**EMID1 (EWS RNA binding protein 1), Canis lupus**

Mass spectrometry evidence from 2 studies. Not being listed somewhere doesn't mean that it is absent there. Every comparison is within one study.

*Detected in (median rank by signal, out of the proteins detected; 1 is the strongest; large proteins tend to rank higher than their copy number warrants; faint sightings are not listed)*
* endothelial colony-forming cells [rank 1100 of 7200 (1 study)]
* MDCK cells (Canis lupus familiaris with Influenza A virus) [rank 940 of 1300 (1 study)]
* SI-6 cells (Canis lupus familiaris with Influenza A virus) [rank 940 of 1300 (1 study)]